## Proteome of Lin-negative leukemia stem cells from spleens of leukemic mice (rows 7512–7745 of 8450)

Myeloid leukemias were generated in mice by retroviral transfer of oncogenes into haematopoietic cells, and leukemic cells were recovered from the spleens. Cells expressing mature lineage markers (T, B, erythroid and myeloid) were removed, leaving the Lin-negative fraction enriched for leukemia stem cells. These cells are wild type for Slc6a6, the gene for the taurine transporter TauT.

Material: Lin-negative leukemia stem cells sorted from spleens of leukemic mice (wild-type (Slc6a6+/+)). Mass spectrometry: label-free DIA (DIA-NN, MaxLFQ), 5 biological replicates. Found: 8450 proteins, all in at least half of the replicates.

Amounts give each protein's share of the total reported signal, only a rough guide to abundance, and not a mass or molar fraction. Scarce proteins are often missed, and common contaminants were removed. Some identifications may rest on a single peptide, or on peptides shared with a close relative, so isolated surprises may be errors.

Gene	Abundance (ppm)
Tmem63b	4.2
Trio	4.2
Akap11	4.2
Tiam1	4.2
Csgalnact1	4.2
Amz2	4.2
Rflnb	4.2
Gprasp3	4.2
Sh2d3c	4.1
Nipal3	4.1
Supt3	4.1
Ndel1	4.1
Zfp53	4.1
Q9D7E4	4.1
Slc35f6	4.1
Mcpt2	4.1
Srebf1	4.1
Etfbkmt	4.1
Dynlt3	4.1
Cep128	4.1
Pcmtd1	4.1
C2cd2l	4.1
Slc39a4	4.1
Ptbp2	4.1
Cln3	4.1
Ctla2a	4.1
Setdb2	4.1
Katnal1	4.1
Ly9	4.1
Ell2	4.1
Kmt2e	4.1
Nr1h2	4.1
Serpinb2	4
Clcn2	4
Cyhr1	4
Fam78a	4
Vwf	4
Zbtb22	4
Bdp1	4
Sclt1	4
Kif1b	4
Sh3bp5l	4
Pcdh7	4
Fam8a1	4
Brf2	4
Mgat4b	4
Znf639	4
Nabp1	4
Neurl4	4
Sprtn	4
G2e3	4
Tgfbrap1	4
Mgrn1	4
Nudt15	4
Rnf111	4
Itgad	4
Zfyve21	4
Kdm4c	4
Plekhg5	4
Clnk	4
Hs6st1	4
Gm56451	3.9
Vat1l	3.9
Atg101	3.9
Mtx3	3.9
Cd72	3.9
Donson	3.9
Clec2i	3.9
Smyd4	3.9
Mcpt4	3.9
Dpy19l3	3.9
Dmtn	3.9
Pvr	3.9
Gpatch2l	3.9
Sdhaf3	3.9
Gpld1	3.9
Mutyh	3.9
Lmtk2	3.9
Fgl2	3.9
Zfp930	3.9
Rxylt1	3.9
Usp31	3.9
Cdkn3	3.9
Sec61a2	3.9
Znf263	3.9
Rab2b	3.9
Dusp19	3.9
Ear6	3.9
Cep95	3.9
Ski	3.8
Slc9a9	3.8
Clec11a	3.8
Inhca	3.8
Cd200r4	3.8
4930523C07Rik	3.8
Dlg3	3.8
Fbxw17	3.8
Phc1	3.8
Prkce	3.8
Thnsl1	3.8
Znf277	3.8
Lats1	3.8
Mknk2	3.8
B1ARW8	3.8
Ghdc	3.8
Pwwp2a	3.8
Phldb3	3.8
Slc30a1	3.8
Irf7	3.8
Lmbrd1	3.8
Klhl24	3.8
Mib2	3.8
Ncam2	3.7
Rad51d	3.7
Rnf141	3.7
Twsg1	3.7
Efcab14	3.7
Nek4	3.7
Fam204a	3.7
Spata13	3.7
Ahi1	3.7
Ska2	3.7
Plpp1	3.7
E2f6	3.7
Gbp5	3.7
Btbd10	3.7
Apod	3.7
Rbp1	3.7
Slc29a3	3.7
Aktip	3.7
Map3k1	3.6
Gatc	3.6
Lyst	3.6
Klf3	3.6
Ankrd40	3.6
Det1	3.6
Snx19	3.6
St8sia4	3.6
Lrmda	3.6
Ttc17	3.6
Mrnip	3.6
Ubox5	3.6
Oasl1	3.6
Enpp1	3.6
Lhfpl2	3.6
Mboat2	3.6
Tha1	3.6
Fhip1b	3.6
Smurf2	3.6
Mtf1	3.6
Arhgef25	3.6
Sphk2	3.6
Znf414	3.6
Adam9	3.6
Ppp1r13b	3.6
Adgrg2	3.5
Lrif1	3.5
Q8C708	3.5
Lrp10	3.5
Cnnm2	3.5
Nav1	3.5
Fbxw5	3.5
C7	3.5
Neil1	3.5
Esrra	3.5
Arid3b	3.5
Dipk1a	3.5
Slc35f2	3.5
Rsl1	3.5
Clcn5	3.5
Tbc1d4	3.5
Plcb4	3.5
Zfp715	3.5
Rad51c	3.5
Lysmd1	3.5
Gja1	3.5
Adgrg3	3.5
Ptpn3	3.5
Cep72	3.5
Ebi3	3.5
Znf787	3.5
Zup1	3.5
Sh3pxd2a	3.5
Far2	3.4
Ccdc28a	3.4
Nlrc4	3.4
Zswim7	3.4
Gm7072	3.4
Pja2	3.4
Mogat2	3.4
Snrk	3.4
F13a1	3.4
Rmdn2	3.4
Egfl7	3.4
Acsl6	3.4
Clec4e	3.4
Ssx2ip	3.4
Chd7	3.4
Sfmbt1	3.4
B9d1	3.4
Fez2	3.4
Zfp760	3.4
Bbs4	3.4
Grtp1	3.4
Map3k11	3.4
Phyh	3.4
Timm10b	3.4
Rnf41	3.4
Arid5b	3.4
Dgka	3.4
Frs2	3.4
Polg2	3.4
Fndc3b	3.3
Mdm1	3.3
Fcn2	3.3
Tcp11l1	3.3
Atp8b4	3.3
Stard5	3.3
Zfp64	3.3
Gpr84	3.3
Nectin2	3.3
Cd244	3.3
Ppp1r37	3.3
Ccl6	3.3
Borcs7	3.3
Rad9a	3.3
Arhgef12	3.3
Brwd3	3.3
Dnase1l1	3.3
Magee1	3.3
Cytip	3.3
Fbxo11	3.3
Pdgfrb	3.3
Ptger3	3.3